## TRIP12, E3 ubiquitin-protein ligase TRIP12, Bos taurus

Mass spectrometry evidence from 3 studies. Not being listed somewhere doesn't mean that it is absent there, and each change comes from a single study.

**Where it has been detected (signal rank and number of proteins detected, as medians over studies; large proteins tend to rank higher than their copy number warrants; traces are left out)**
- blastocyst; #560 of 2000 (1 study)
- MDBK cells; #1800 of 3100 (1 study)
- MDBK cells (Bos taurus with Caprine alphaherpesvirus 1); #1900 of 3100 (1 study)
- granulosa cells; #2600 of 4100 (1 study)